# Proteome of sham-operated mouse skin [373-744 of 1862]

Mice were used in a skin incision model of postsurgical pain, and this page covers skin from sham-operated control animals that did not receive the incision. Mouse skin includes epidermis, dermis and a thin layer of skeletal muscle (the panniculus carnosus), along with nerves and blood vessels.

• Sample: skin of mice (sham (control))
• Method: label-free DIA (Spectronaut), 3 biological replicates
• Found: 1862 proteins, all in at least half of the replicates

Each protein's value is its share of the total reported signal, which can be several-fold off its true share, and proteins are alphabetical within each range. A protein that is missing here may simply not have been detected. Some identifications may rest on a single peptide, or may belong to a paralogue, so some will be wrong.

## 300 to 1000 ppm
gene name	protein id	protein name
Acat1	Q8QZT1	Acetyl-CoA acetyltransferase, mitochondrial
Actr2	P61161	Actin-related protein 2
Adh7	Q64437	All-trans-retinol dehydrogenase [NAD(+)] ADH7
Ahcy	P50247	Adenosylhomocysteinase
Aqp1	Q02013	Aquaporin-1
Arf5	P84084	ADP-ribosylation factor 5
Atp5mg	Q9CPQ8	ATP synthase F(0) complex subunit g, mitochondrial
Bin1	Q6P1B9	Bin1 protein
Canx	P35564	Calnexin
Cct8	P42932	T-complex protein 1 subunit theta
Cdc42	P60766	Cell division control protein 42 homolog
Ckb	Q04447	Creatine kinase B-type
Col12a1	Q60847	Collagen alpha-1(XII) chain
Col5a1	O88207	Collagen alpha-1(V) chain
Cox5b	P19536	Cytochrome c oxidase subunit 5B, mitochondrial
Cryab	P23927	Alpha-crystallin B chain
Ddt	O35215	D-dopachrome decarboxylase
Dync1h1	Q9JHU4	Cytoplasmic dynein 1 heavy chain 1
Eif6	O55135	Eukaryotic translation initiation factor 6
Fabp4	P04117	Fatty acid-binding protein, adipocyte
Fga	E9PV24	Fibrinogen alpha chain
Ftl1	P29391	Ferritin light chain 1
Ggct	Q9D7X8	Gamma-glutamylcyclotransferase
Gnai2	P08752	Guanine nucleotide-binding protein G(i) subunit alpha-2
Gsdma	Q9EST1	Gasdermin-A
Hnrnpa0	Q9CX86	Heterogeneous nuclear ribonucleoprotein A0
Hnrnpd	Q60668	Heterogeneous nuclear ribonucleoprotein D0
Hnrnpm	Q9D0E1	Heterogeneous nuclear ribonucleoprotein M
Hspa9	P38647	Stress-70 protein, mitochondrial
Hspd1	P63038	60 kDa heat shock protein, mitochondrial
Idh3a	Q9D6R2	Isocitrate dehydrogenase [NAD] subunit alpha, mitochondrial
Krt84	Q99M73	Keratin, type II cuticular Hb4
Niban2	Q8R1F1	Protein Niban 2
P4hb	P09103	Protein disulfide-isomerase
Pabpc1	P29341	Polyadenylate-binding protein 1
Pdia3	P27773	Protein disulfide-isomerase A3
Pdlim3	O70209	PDZ and LIM domain protein 3
Ppib	P24369	Peptidyl-prolyl cis-trans isomerase B
Psmb6	Q60692	Proteasome subunit beta type-6
Pygm	Q9WUB3	Glycogen phosphorylase, muscle form
Rab5c	P35278	Ras-related protein Rab-5C
Rabgap1	A2AWA9	Rab GTPase-activating protein 1
Rhoa	Q9QUI0	Transforming protein RhoA
Rpl37a	P61514	Large ribosomal subunit protein eL43
Rps27l	Q6ZWY3	Small ribosomal subunit protein eS27-like
S100a10	P08207	Protein S100-A10
S100a14	Q9D2Q8	Protein S100-A14
S100a6	P14069	Protein S100-A6
Serbp1	Q9CY58	SERPINE1 mRNA-binding protein 1
Sptan1	P16546	Spectrin alpha chain, non-erythrocytic 1
Srl	Q7TQ48	Sarcalumenin
Syncrip	Q7TMK9	Heterogeneous nuclear ribonucleoprotein Q
Tagln2	Q9WVA4	Transgelin-2
Taldo1	Q93092	Transaldolase
Tecr	Q9CY27	Very-long-chain enoyl-CoA reductase
Tgfbi	P82198	Transforming growth factor-beta-induced protein ig-h3
Tppp3	Q9CRB6	Tubulin polymerization-promoting protein family member 3
Tpt1	P63028	Translationally-controlled tumor protein
Tubb6	Q922F4	Tubulin beta-6 chain
Uba1	Q02053	Ubiquitin-like modifier-activating enzyme 1
Ube2d3	P61079	Ubiquitin-conjugating enzyme E2 D3
Vdac2	Q60930	Non-selective voltage-gated ion channel VDAC2
Wdr1	O88342	WD repeat-containing protein 1
Ybx3	Q9JKB3	Y-box-binding protein 3

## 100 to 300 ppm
symbol	accession	name
Abracl	Q4KML4	Costars family protein ABRACL
Acaa1a	Q921H8	3-ketoacyl-CoA thiolase A, peroxisomal
Acaa2	Q8BWT1	3-ketoacyl-CoA thiolase, mitochondrial
Acad9	Q8JZN5	Complex I assembly factor ACAD9, mitochondrial
Acadm	P45952	Medium-chain specific acyl-CoA dehydrogenase, mitochondrial
Acly	Q91V92	ATP-citrate synthase
Aco1	P28271	Cytoplasmic aconitate hydratase
Acot1	O55137	Acyl-coenzyme A thioesterase 1
Acsl1	P41216	Long-chain-fatty-acid--CoA ligase 1
Actr1a	P61164	Alpha-centractin
Actr3	Q99JY9	Actin-related protein 3
Adh5	P28474	Alcohol dehydrogenase class-3
Ak2	Q9WTP6	Adenylate kinase 2, mitochondrial
Ak3	Q9WTP7	GTP:AMP phosphotransferase AK3, mitochondrial
Aldh3b1	Q80VQ0	Aldehyde dehydrogenase family 3 member B1
Alyref	O08583	THO complex subunit 4
Anp32a	O35381	Acidic leucine-rich nuclear phosphoprotein 32 family member A
Anxa11	P97384	Annexin A11
Anxa4	P97429	Annexin A4
Anxa6	P14824	Annexin A6
Apob	E9Q414	Apolipoprotein B-100
Apoe	P08226	Apolipoprotein E
Arf6	P62331	ADP-ribosylation factor 6
Arhgdib	Q61599	Rho GDP-dissociation inhibitor 2
Arl8b	Q9CQW2	ADP-ribosylation factor-like protein 8B
Armc3	A2AU72	Armadillo repeat-containing protein 3
Arpc5	Q9CPW4	Actin-related protein 2/3 complex subunit 5
Atp1b3	P97370	Sodium/potassium-transporting ATPase subunit beta-3
Atp2a2	O55143	Sarcoplasmic/endoplasmic reticulum calcium ATPase 2
Atp2a3	Q64518	Sarcoplasmic/endoplasmic reticulum calcium ATPase 3
Atp5f1c	Q91VR2	ATP synthase F(1) complex subunit gamma, mitochondrial
Atp5if1	O35143	ATPase inhibitor, mitochondrial
Atp5pb	Q9CQQ7	ATP synthase peripheral stalk subunit b, mitochondrial
Atp5pd	Q9DCX2	ATP synthase peripheral stalk subunit d, mitochondrial
Atp6v1a	P50516	V-type proton ATPase catalytic subunit A
Atp6v1b2	P62814	V-type proton ATPase subunit B, brain isoform
Bdh1	Q80XN0	D-beta-hydroxybutyrate dehydrogenase, mitochondrial
Blvrb	Q923D2	Flavin reductase (NADPH)
Btf3	Q64152	Transcription factor BTF3
C3	P01027	Complement C3
Ca1	P13634	Carbonic anhydrase 1
Cand1	Q6ZQ38	Cullin-associated NEDD8-dissociated protein 1
Cap1	P40124	Adenylyl cyclase-associated protein 1
Capn1	O35350	Calpain-1 catalytic subunit
Capns1	O88456	Calpain small subunit 1
Capza1	P47753	F-actin-capping protein subunit alpha-1
Capza2	P47754	F-actin-capping protein subunit alpha-2
Cavin3	Q91VJ2	Caveolae-associated protein 3
Cbr2	P08074	Carbonyl reductase [NADPH] 2
Cbr3	Q8K354	Carbonyl reductase [NADPH] 3
Cct2	P80314	T-complex protein 1 subunit beta
Cct3	P80318	T-complex protein 1 subunit gamma
Cct4	P80315	T-complex protein 1 subunit delta
Cct5	P80316	T-complex protein 1 subunit epsilon
Cct6a	P80317	T-complex protein 1 subunit zeta
Cct7	P80313	T-complex protein 1 subunit eta
Cdh1	P09803	Cadherin-1
Cdh13	Q9WTR5	Cadherin-13
Cirbp	P60824	Cold-inducible RNA-binding protein
Cltc	Q68FD5	Clathrin heavy chain 1
Clu	Q06890	Clusterin
Cmpk1	Q9DBP5	UMP-CMP kinase
Cndp2	Q9D1A2	Cytosolic non-specific dipeptidase
Coro1c	Q9WUM4	Coronin-1C
Cotl1	Q9CQI6	Coactosin-like protein
Crabp1	P62965	Cellular retinoic acid-binding protein 1
Csnk1a1	Q8BK63	Casein kinase I isoform alpha
Cst3	P21460	Cystatin-C
Cstb	Q62426	Cystatin-B
Ctsa	P16675	Lysosomal protective protein
Ctsb	P10605	Cathepsin B
Cttnbp2	B9EJA2	Cortactin-binding protein 2
Cycs	P62897	Cytochrome c, somatic
Dars1	Q922B2	Aspartate--tRNA ligase, cytoplasmic
Dazap1	Q9JII5	DAZ-associated protein 1
Dctn2	Q99KJ8	Dynactin subunit 2
Ddost	O54734	Dolichyl-diphosphooligosaccharide--protein glycosyltransferase 48 kDa subunit
Ddx39a	Q8VDW0	ATP-dependent RNA helicase DDX39A
Ddx5	Q61656	Probable ATP-dependent RNA helicase DDX5
Degs1	O09005	Sphingolipid delta(4)-desaturase DES1
Dlat	Q8BMF4	Dihydrolipoyllysine-residue acetyltransferase component of pyruvate dehydrogenase complex, mitochondrial
Dld	O08749	Dihydrolipoyl dehydrogenase, mitochondrial
Dlst	Q9D2G2	Dihydrolipoyllysine-residue succinyltransferase component of 2-oxoglutarate dehydrogenase complex, mitochondrial
Dnase2	P56542	Deoxyribonuclease-2-alpha
Dpp3	Q99KK7	Dipeptidyl peptidase 3
Dusp14	Q9JLY7	Dual specificity protein phosphatase 14
Echdc1	Q9D9V3	Ethylmalonyl-CoA decarboxylase
Echs1	Q8BH95	Enoyl-CoA hydratase, mitochondrial
Egfr	Q01279	Epidermal growth factor receptor
Ehd4	Q9EQP2	EH domain-containing protein 4
Eif2s1	Q6ZWX6	Eukaryotic translation initiation factor 2 subunit 1
Eif3a	P23116	Eukaryotic translation initiation factor 3 subunit A
Eif3f	Q9DCH4	Eukaryotic translation initiation factor 3 subunit F
Eif4h	Q9WUK2	Eukaryotic translation initiation factor 4H
Elavl1	P70372	ELAV-like protein 1
Endou	Q3V188	Uridylate-specific endoribonuclease
Etf1	Q8BWY3	Eukaryotic peptide chain release factor subunit 1
Etfa	Q99LC5	Electron transfer flavoprotein subunit alpha, mitochondrial
Evpl	Q9D952	Envoplakin
Fam162a	Q9D6U8	Protein FAM162A
Fam25a	Q8CF02	Protein FAM25A
Fasn	P19096	Fatty acid synthase
Fbln5	Q9WVH9	Fibulin-5
Fbn1	Q61554	Fibrillin-1
Fgb	Q8K0E8	Fibrinogen beta chain
Fh	P97807	Fumarate hydratase, mitochondrial
Flnc	Q8VHX6	Filamin-C
Fn1	P11276	Fibronectin
Fth1	P09528	Ferritin heavy chain
G6pdx	Q00612	Glucose-6-phosphate 1-dehydrogenase X
Gars1	Q9CZD3	Glycine--tRNA ligase
Gc	P21614	Vitamin D-binding protein
Glod4	Q9CPV4	Glyoxalase domain-containing protein 4
Glrx	Q9QUH0	Glutaredoxin-1
Gm6793	B2RXM2	Heterogeneous nuclear ribonucleoprotein A3
Gnb2	P62880	Guanine nucleotide-binding protein G(I)/G(S)/G(T) subunit beta-2
Got1	P05201	Aspartate aminotransferase, cytoplasmic
Gsta1	P13745	Glutathione S-transferase A1
Hadh	Q61425	Hydroxyacyl-coenzyme A dehydrogenase, mitochondrial
Hadha	Q8BMS1	Trifunctional enzyme subunit alpha, mitochondrial
Hars1	Q61035	Histidine--tRNA ligase, cytoplasmic
Hdac1	O09106	Histone deacetylase 1
Hdgf	P51859	Hepatoma-derived growth factor
Hdlbp	Q8VDJ3	Vigilin
Hint1	P70349	Adenosine 5'-monophosphoramidase HINT1
Hk1	P17710	Hexokinase-1
Hmgcs1	Q8JZK9	Hydroxymethylglutaryl-CoA synthase, cytoplasmic
Hnrnpc	Q9Z204	Heterogeneous nuclear ribonucleoproteins C1/C2
Hnrnpf	Q9Z2X1	Heterogeneous nuclear ribonucleoprotein F
Hnrnph2	P70333	Heterogeneous nuclear ribonucleoprotein H2
Hnrnpl	Q8R081	Heterogeneous nuclear ribonucleoprotein L
Hnrnpul2	Q00PI9	Heterogeneous nuclear ribonucleoprotein U-like protein 2
Hp1bp3	Q3TEA8	Heterochromatin protein 1-binding protein 3
Hprt1	P00493	Hypoxanthine-guanine phosphoribosyltransferase
Hras	Q61411	GTPase HRas
Hsd17b12	O70503	Very-long-chain 3-oxoacyl-CoA reductase
Hsp90aa1	P07901	Heat shock protein HSP 90-alpha
Hsp90b1	P08113	Endoplasmin
Hspa2	P17156	Heat shock-related 70 kDa protein 2
Hspa4	Q61316	Heat shock 70 kDa protein 4
Huwe1	Q7TMY8	E3 ubiquitin-protein ligase HUWE1
Idh1	O88844	Isocitrate dehydrogenase [NADP] cytoplasmic
Idi1	P58044	Isopentenyl-diphosphate Delta-isomerase 1
Igkc	P01837	Immunoglobulin kappa constant
Inmt	P40936	Indolethylamine N-methyltransferase
Itga6	Q61739	Integrin alpha-6
Itgb4	A2A863	Integrin beta-4
Kars1	Q99MN1	Lysine--tRNA ligase
Kng1	O08677	Kininogen-1
Krtap15-1	Q9QZU5	Keratin-associated protein 15-1
Lamp2	P17047	Lysosome-associated membrane glycoprotein 2
Lap3	Q9CPY7	Cytosol aminopeptidase
Lcp1	Q61233	Plastin-2
Ldhb	P16125	L-lactate dehydrogenase B chain
Lman1	Q9D0F3	Protein ERGIC-53
Lmnb1	P14733	Lamin-B1
Lta4h	P24527	Leukotriene A-4 hydrolase
Map4k4	A0A0A6YW53	non-specific serine/threonine protein kinase
Mb	P04247	Myoglobin
Me1	P06801	NADP-dependent malic enzyme
Mfap4	Q9D1H9	Microfibril-associated glycoprotein 4
Mgll	O35678	Monoglyceride lipase
Mgst1	Q91VS7	Microsomal glutathione S-transferase 1
Msn	P26041	Moesin
Mthfd1	Q922D8	C-1-tetrahydrofolate synthase, cytoplasmic
Mup20	Q5FW60	Major urinary protein 20
Mup3	P04939	Major urinary protein 3
Myh14	Q6URW6	Myosin-14
Myo1c	Q9WTI7	Unconventional myosin-Ic
Myoz1	Q9JK37	Myozenin-1
Naxe	Q8K4Z3	NAD(P)H-hydrate epimerase
Ndrg2	Q9QYG0	Protein NDRG2
Ndufa4	Q62425	Cytochrome c oxidase subunit NDUFA4
Ndufb10	Q9DCS9	NADH dehydrogenase [ubiquinone] 1 beta subcomplex subunit 10
Ndufs1	Q91VD9	NADH-ubiquinone oxidoreductase 75 kDa subunit, mitochondrial
Nefl	P08551	Neurofilament light polypeptide
Nipsnap2	O55126	Protein NipSnap homolog 2
Nono	Q99K48	Non-POU domain-containing octamer-binding protein
Ogdh	Q60597	2-oxoglutarate dehydrogenase complex component E1
Otub1	Q7TQI3	Ubiquitin thioesterase OTUB1
Oxct1	Q9D0K2	Succinyl-CoA:3-ketoacid coenzyme A transferase 1, mitochondrial
Pafah1b2	Q61206	Platelet-activating factor acetylhydrolase IB subunit alpha2
Pcbp1	P60335	Poly(rC)-binding protein 1
Pdhb	Q9D051	Pyruvate dehydrogenase E1 component subunit beta, mitochondrial
Pdia6	Q922R8	Protein disulfide-isomerase A6
Pdlim1	O70400	PDZ and LIM domain protein 1
Pdlim5	Q8CI51	PDZ and LIM domain protein 5
Pfkm	P47857	ATP-dependent 6-phosphofructokinase, muscle type
Pfkp	Q9WUA3	ATP-dependent 6-phosphofructokinase, platelet type
Pgd	Q9DCD0	6-phosphogluconate dehydrogenase, decarboxylating
Pgm1	Q9D0F9	Phosphoglucomutase-1
Pgrmc1	O55022	Membrane-associated progesterone receptor component 1
Phb1	P67778	Prohibitin 1
Phb2	O35129	Prohibitin-2
Plbd1	Q8VCI0	Phospholipase B-like 1
Pld3	O35405	5'-3' exonuclease PLD3
Pls3	Q99K51	Plastin-3
Pnp	P23492	Purine nucleoside phosphorylase
Ppa1	Q9D819	Inorganic pyrophosphatase
Ppp1ca	P62137	Serine/threonine-protein phosphatase PP1-alpha catalytic subunit
Ppp1cb	P62141	Serine/threonine-protein phosphatase PP1-beta catalytic subunit
Ppp2ca	P63330	Serine/threonine-protein phosphatase 2A catalytic subunit alpha isoform
Ppp2r1a	Q76MZ3	Serine/threonine-protein phosphatase 2A 65 kDa regulatory subunit A alpha isoform
Ppp2r1b	Q7TNP2	Serine/threonine-protein phosphatase 2A 65 kDa regulatory subunit A beta isoform
Prdx3	P20108	Thioredoxin-dependent peroxide reductase, mitochondrial
Prep	Q9QUR6	Prolyl endopeptidase
Psat1	Q99K85	Phosphoserine aminotransferase
Psma1	Q9R1P4	Proteasome subunit alpha type-1
Psma2	P49722	Proteasome subunit alpha type-2
Psma3	O70435	Proteasome subunit alpha type-3
Psma4	Q9R1P0	Proteasome subunit alpha type-4
Psma5	Q9Z2U1	Proteasome subunit alpha type-5
Psma6	Q9QUM9	Proteasome subunit alpha type-6
Psma7	Q9Z2U0	Proteasome subunit alpha type-7
Psmb1	O09061	Proteasome subunit beta type-1
Psmb3	Q9R1P1	Proteasome subunit beta type-3
Psmb4	P99026	Proteasome subunit beta type-4
Psmb5	O55234	Proteasome subunit beta type-5
Psmc2	P46471	26S proteasome regulatory subunit 7
Psmc3	O88685	26S proteasome regulatory subunit 6A
Psmc6	P62334	26S proteasome regulatory subunit 10B
Psmd1	Q3TXS7	26S proteasome non-ATPase regulatory subunit 1
Psmd8	Q9CX56	26S proteasome non-ATPase regulatory subunit 8
Psph	Q99LS3	Phosphoserine phosphatase
Ptbp1	P17225	Polypyrimidine tract-binding protein 1
Ptpa	P58389	Serine/threonine-protein phosphatase 2A activator
Pycard	Q9EPB4	Apoptosis-associated speck-like protein containing a CARD
Rab10	P61027	Ras-related protein Rab-10
Rab14	Q91V41	Ras-related protein Rab-14
Rab18	P35293	Ras-related protein Rab-18
Rab25	Q9WTL2	Ras-related protein Rab-25
Rab2a	P53994	Ras-related protein Rab-2A
Rad23b	P54728	UV excision repair protein RAD23 homolog B
Raly	Q64012	RNA-binding protein Raly
Ranbp1	P34022	Ran-specific GTPase-activating protein
Rap1a	P62835	Ras-related protein Rap-1A
Rbbp7	Q60973	Histone-binding protein RBBP7
Rbm3	O89086	RNA-binding protein 3
Rbmx	Q9WV02	RNA-binding motif protein, X chromosome
Rcc2	Q8BK67	Protein RCC2
Rpl23	P62830	Large ribosomal subunit protein uL14
Rpl36a	P83882	Large ribosomal subunit protein eL42
Rpn1	Q91YQ5	Dolichyl-diphosphooligosaccharide--protein glycosyltransferase subunit 1
Rps12	P63323	Small ribosomal subunit protein eS12
Rps17	P63276	Small ribosomal subunit protein eS17
Sars1	P26638	Serine--tRNA ligase, cytoplasmic
Scp2	P32020	Sterol carrier protein 2
Sdha	Q8K2B3	Succinate dehydrogenase [ubiquinone] flavoprotein subunit, mitochondrial
Sdhb	Q9CQA3	Succinate dehydrogenase [ubiquinone] iron-sulfur subunit, mitochondrial
Selenbp1	P17563	Methanethiol oxidase
Septin2	P42208	Septin-2
Serpinb1a	Q9D154	Leukocyte elastase inhibitor A
Serpinb7	Q9D695	Serpin B7
Serpinc1	P32261	Antithrombin-III
Serpinh1	P19324	Serpin H1
Set	Q9EQU5	Protein SET
Sfpq	Q8VIJ6	Splicing factor, proline- and glutamine-rich
Sh3bgrl	Q9JJU8	Adapter Sh3bgrl
Sh3bp1	P55194	SH3 domain-binding protein 1
Sh3kbp1	Q8R550	SH3 domain-containing kinase-binding protein 1
Snd1	Q78PY7	Staphylococcal nuclease domain-containing protein 1
Snrpb/Snrpn	P27048	Small nuclear ribonucleoprotein-associated protein B
Snrpd1	P62315	Small nuclear ribonucleoprotein Sm D1
Snrpd2	P62317	Small nuclear ribonucleoprotein Sm D2
Snrpg	P62309	Small nuclear ribonucleoprotein G
Snx3	O70492	Sorting nexin-3
Sod2	P09671	Superoxide dismutase [Mn], mitochondrial
Spr	Q64105	Sepiapterin reductase
Sptbn1	Q62261	Spectrin beta chain, non-erythrocytic 1
Srm	Q64674	Spermidine synthase
Srsf1	Q6PDM2	Serine/arginine-rich splicing factor 1
Srsf6	Q3TWW8	Serine/arginine-rich splicing factor 6
Ssr1	Q9CY50	Translocon-associated protein subunit alpha
St13	Q99L47	Hsc70-interacting protein
Stfa1	P35175	Stefin-1
Stfa3	P35173	Stefin-3
Stip1	Q60864	Stress-induced-phosphoprotein 1
Syne2	Q6ZWQ0	Nesprin-2
Tardbp	Q921F2	TAR DNA-binding protein 43
Tcp1	P11983	T-complex protein 1 subunit alpha
Thop1	Q8C1A5	Thimet oligopeptidase
Thy1	P01831	Thy-1 membrane glycoprotein
Tmed10	Q9D1D4	Transmembrane emp24 domain-containing protein 10
Tmed2	Q9R0Q3	Transmembrane emp24 domain-containing protein 2
Tmed9	Q99KF1	Transmembrane emp24 domain-containing protein 9
Tmem109	Q3UBX0	Voltage-gated monoatomic cation channel TMEM109
Tmem43	Q9DBS1	Transmembrane protein 43
Tmpo	Q61029	Lamina-associated polypeptide 2, isoforms beta/delta/epsilon/gamma
Tpm4	Q6IRU2	Tropomyosin alpha-4 chain
Tra2b	P62996	Transformer-2 protein homolog beta
Trim28	Q62318	Transcription intermediary factor 1-beta
Tuba8	Q9JJZ2	Tubulin alpha-8 chain
Tufm	Q8BFR5	Elongation factor Tu, mitochondrial
Tut7	Q5BLK4	Terminal uridylyltransferase 7
Twf1	Q91YR1	Twinfilin-1
Txnl1	Q8CDN6	Thioredoxin-like protein 1
Ube2l3	P68037	Ubiquitin-conjugating enzyme E2 L3
Uchl1	Q9R0P9	Ubiquitin carboxyl-terminal hydrolase isozyme L1
Uqcrc1	Q9CZ13	Cytochrome b-c1 complex subunit 1, mitochondrial
Uqcrc2	Q9DB77	Cytochrome b-c1 complex subunit 2, mitochondrial
Uqcrfs1	Q9CR68	Cytochrome b-c1 complex subunit Rieske, mitochondrial
Uqcrq	Q9CQ69	Cytochrome b-c1 complex subunit 8
Urah	Q9CRB3	5-hydroxyisourate hydrolase
Vapa	Q9WV55	Vesicle-associated membrane protein-associated protein A
Vcl	Q64727	Vinculin
Ybx1	P62960	Y-box-binding protein 1
Ywhah	P68510	14-3-3 protein eta
Ywhaq	P68254	14-3-3 protein theta